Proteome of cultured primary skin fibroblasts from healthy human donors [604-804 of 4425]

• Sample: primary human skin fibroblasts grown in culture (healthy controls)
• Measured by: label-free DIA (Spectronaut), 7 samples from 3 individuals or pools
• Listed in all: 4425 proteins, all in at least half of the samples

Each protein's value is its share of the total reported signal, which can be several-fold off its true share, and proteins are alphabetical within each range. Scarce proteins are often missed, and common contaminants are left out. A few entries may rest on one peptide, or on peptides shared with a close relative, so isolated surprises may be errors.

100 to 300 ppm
gene	protein name
ABCE1	ATP-binding cassette sub-family E member 1
ACO2	Aconitate hydratase, mitochondrial
ACOT9	Acyl-coenzyme A thioesterase 9, mitochondrial
ACTR1A	Alpha-centractin
ACTR2	Actin-related protein 2
AHNAK2	Protein AHNAK2
AK2	Adenylate kinase 2, mitochondrial
ALCAM	CD166 antigen
ALDH9A1	4-trimethylaminobutyraldehyde dehydrogenase
ANP32B	Acidic leucine-rich nuclear phosphoprotein 32 family member B
APEX1	DNA repair nuclease/redox regulator APEX1
APRT	Adenine phosphoribosyltransferase
ARF5	ADP-ribosylation factor 5
ARMCX1	Armadillo repeat-containing X-linked protein 1
ATP1B3	Sodium/potassium-transporting ATPase subunit beta-3
ATP2B4	Plasma membrane calcium-transporting ATPase 4
ATP5ME	ATP synthase F(0) complex subunit e, mitochondrial
ATP5MK	ATP synthase F(0) complex subunit k, mitochondrial
ATP5PB	ATP synthase peripheral stalk subunit b, mitochondrial
ATP6V0C	V-type proton ATPase 16 kDa proteolipid subunit c
ATP6V0D1	V-type proton ATPase subunit d 1
ATP6V1G1	V-type proton ATPase subunit G 1
BCAP31	B-cell receptor-associated protein 31
CD47	Leukocyte surface antigen CD47
CD81	CD81 antigen
CHM	Rab proteins geranylgeranyltransferase component A 1
CLPP	ATP-dependent Clp protease proteolytic subunit, mitochondrial
CLTB	Clathrin light chain B
CNDP2	Cytosolic non-specific dipeptidase
CNIH4	Protein cornichon homolog 4
CORO1B	Coronin-1B
CPSF1	Cleavage and polyadenylation specificity factor subunit 1
CRYAB	Alpha-crystallin B chain
CTSA	Lysosomal protective protein
CYBRD1	Plasma membrane ascorbate-dependent reductase CYBRD1
CYCS	Cytochrome c
DAB2	Disabled homolog 2
DBNL	Drebrin-like protein
DCTN1	Dynactin subunit 1
DCTN3	Dynactin subunit 3
DDX6	Probable ATP-dependent RNA helicase DDX6
DHX15	ATP-dependent RNA helicase DHX15
DLAT	Dihydrolipoyllysine-residue acetyltransferase component of pyruvate dehydrogenase complex, mitochondrial
DLD	Dihydrolipoyl dehydrogenase, mitochondrial
DPM1	Dolichol-phosphate mannosyltransferase subunit 1
DSP	Desmoplakin
DYNC1I2	Cytoplasmic dynein 1 intermediate chain 2
EBP	3-beta-hydroxysteroid-Delta(8),Delta(7)-isomerase
ECHS1	Enoyl-CoA hydratase, mitochondrial
EIF3B	Eukaryotic translation initiation factor 3 subunit B
EIF3H	Eukaryotic translation initiation factor 3 subunit H
EIF4E	Eukaryotic translation initiation factor 4E
EIF5A	Eukaryotic translation initiation factor 5A-1
EIF6	Eukaryotic translation initiation factor 6
EMC1	ER membrane protein complex subunit 1
EMD	Emerin
ERC1	ELKS/Rab6-interacting/CAST family member 1
ETF1	Eukaryotic peptide chain release factor subunit 1
EZR	Ezrin
FAP	Prolyl endopeptidase FAP
FARSB	Phenylalanine--tRNA ligase beta subunit
FBL	rRNA 2'-O-methyltransferase fibrillarin
FBLN2	Fibulin-2
FERMT2	Fermitin family homolog 2
FGF2	Fibroblast growth factor 2
FH	Fumarate hydratase, mitochondrial
FSTL1	Follistatin-related protein 1
FUS	RNA-binding protein FUS
GART	Trifunctional purine biosynthetic protein adenosine-3
GCN1	Stalled ribosome sensor GCN1
GET3	ATPase GET3
GHITM	Growth hormone-inducible transmembrane protein
GLG1	Golgi apparatus protein 1
GLIPR2	Golgi-associated plant pathogenesis-related protein 1
GLUD1	Glutamate dehydrogenase 1, mitochondrial
GNG12	Guanine nucleotide-binding protein G(I)/G(S)/G(O) subunit gamma-12
GOT1	Aspartate aminotransferase, cytoplasmic
GRSF1	G-rich sequence factor 1
GSS	Glutathione synthetase
GSTK1	Glutathione S-transferase kappa 1
H1-0	Histone H1.0
H1-2	Histone H1.2
H1-4	Histone H1.4
H2AC21	Histone H2A type 2-B
HDGF	Hepatoma-derived growth factor
HNRNPF	Heterogeneous nuclear ribonucleoprotein F
HNRNPUL2	Heterogeneous nuclear ribonucleoprotein U-like protein 2
HSPB6	Heat shock protein beta-6
IMMT	MICOS complex subunit MIC60
IPO5	Importin-5
IPO7	Importin-7
ITGA11	Integrin alpha-11
ITGAV	Integrin alpha-V
KARS1	Lysine--tRNA ligase
KDELR3	ER lumen protein-retaining receptor 3
KIF5B	Kinesin-1 heavy chain
LAP3	Cytosol aminopeptidase
LARS1	Leucine--tRNA ligase, cytoplasmic
LIMS1	LIM and senescent cell antigen-like-containing domain protein 1
LMAN1	Protein ERGIC-53
LRPPRC	Leucine-rich PPR motif-containing protein, mitochondrial
LRRC15	Leucine-rich repeat-containing protein 15
LSM7	U6 snRNA-associated Sm-like protein LSm7
MACROH2A1	Core histone macro-H2A.1
MAPK1	Mitogen-activated protein kinase 1
MAT2A	S-adenosylmethionine synthase isoform type-2
MATR3	Matrin-3
MT-ATP6	ATP synthase F(0) complex subunit a
MTDH	Protein LYRIC
NAP1L4	Nucleosome assembly protein 1-like 4
NCLN	BOS complex subunit NCLN
NDUFS1	NADH-ubiquinone oxidoreductase 75 kDa subunit, mitochondrial
NDUFS7	NADH dehydrogenase [ubiquinone] iron-sulfur protein 7, mitochondrial
NENF	Neudesin
NNT	NAD(P) transhydrogenase, mitochondrial
NONO	Non-POU domain-containing octamer-binding protein
NPEPPS	Puromycin-sensitive aminopeptidase
NPTN	Neuroplastin
NUCB1	Nucleobindin-1
OAT	Ornithine aminotransferase, mitochondrial
OFD1	Centriole and centriolar satellite protein OFD1
OGDH	2-oxoglutarate dehydrogenase complex component E1
PAFAH1B1	Platelet-activating factor acetylhydrolase IB subunit beta
PCOLCE	Procollagen C-endopeptidase enhancer 1
PDHA1	Pyruvate dehydrogenase E1 component subunit alpha, somatic form, mitochondrial
PDIA5	Protein disulfide-isomerase A5
PDLIM1	PDZ and LIM domain protein 1
PGLS	6-phosphogluconolactonase
PGM1	Phosphoglucomutase-1
PPP1CA	Serine/threonine-protein phosphatase PP1-alpha catalytic subunit
PPP1R14B	Protein phosphatase 1 regulatory subunit 14B
PPP1R7	Protein phosphatase 1 regulatory subunit 7
PPP2R1A	Serine/threonine-protein phosphatase 2A 65 kDa regulatory subunit A alpha isoform
PRAF2	PRA1 family protein 2
PRMT1	Protein arginine N-methyltransferase 1
PRPF19	Pre-mRNA-processing factor 19
PRRC1	Protein PRRC1
PSMA2	Proteasome subunit alpha type-2
PSMA5	Proteasome subunit alpha type-5
PSMB7	Proteasome subunit beta type-7
PSMD11	26S proteasome non-ATPase regulatory subunit 11
PSMD2	26S proteasome non-ATPase regulatory subunit 2
PSMD4	26S proteasome non-ATPase regulatory subunit 4
PSMD5	26S proteasome non-ATPase regulatory subunit 5
PSMD6	26S proteasome non-ATPase regulatory subunit 6
PTGES	Prostaglandin E synthase
PYCR1	Pyrroline-5-carboxylate reductase 1, mitochondrial
RAB14	Ras-related protein Rab-14
RAB2A	Ras-related protein Rab-2A
RAC1	Ras-related C3 botulinum toxin substrate 1
RDX	Radixin
RER1	Protein RER1
RPL10	Large ribosomal subunit protein uL16
RPL32	Large ribosomal subunit protein eL32
RPS15	Small ribosomal subunit protein uS19
RPS24	Small ribosomal subunit protein eS24
SBDS	Ribosome maturation protein SBDS
SCAMP4	Secretory carrier-associated membrane protein 4
SDHB	Succinate dehydrogenase [ubiquinone] iron-sulfur subunit, mitochondrial
SEPTIN2	Septin-2
SERPINB6	Serpin B6
SERPINE2	Glia-derived nexin
SF3B1	Splicing factor 3B subunit 1
SF3B3	Splicing factor 3B subunit 3
SFXN1	Sideroflexin-1
SGCD	Delta-sarcoglycan
SH3BGRL	Adapter SH3BGRL
SLC25A1	Tricarboxylate transport protein, mitochondrial
SLC25A11	Mitochondrial 2-oxoglutarate/malate carrier protein
SLC25A24	Mitochondrial adenyl nucleotide antiporter SLC25A24
SLC7A1	High affinity cationic amino acid transporter 1
SMG1	Serine/threonine-protein kinase SMG1
SNRPD1	Small nuclear ribonucleoprotein Sm D1
SNU13	NHP2-like protein 1
SPCS2	Signal peptidase complex subunit 2
SRSF6	Serine/arginine-rich splicing factor 6
SSBP1	Single-stranded DNA-binding protein, mitochondrial
STING1	Stimulator of interferon genes protein
SUMF2	Inactive C-alpha-formylglycine-generating enzyme 2
SYNCRIP	Heterogeneous nuclear ribonucleoprotein Q
SYPL1	Synaptophysin-like protein 1
TBCB	Tubulin-folding cofactor B
TFG	Protein TFG
TM9SF4	Transmembrane 9 superfamily member 4
TMEM119	Transmembrane protein 119
TMEM33	Transmembrane protein 33
TMEM87B	Transmembrane protein 87B
TMOD3	Tropomodulin-3
TMSB10	Thymosin beta-10
TRIM25	E3 ubiquitin/ISG15 ligase TRIM25
TRIM47	E3 ubiquitin-protein ligase TRIM47
TSPO	Translocator protein
TXNDC12	Thioredoxin domain-containing protein 12
TXNRD1	Thioredoxin reductase 1, cytoplasmic
U2AF2	Splicing factor U2AF 65 kDa subunit
UBE2K	Ubiquitin-conjugating enzyme E2 K
UQCRC1	Cytochrome b-c1 complex subunit 1, mitochondrial
VAPA	Vesicle-associated membrane protein-associated protein A
VASN	Vasorin
VTA1	Vacuolar protein sorting-associated protein VTA1 homolog
YIF1A	Protein YIF1A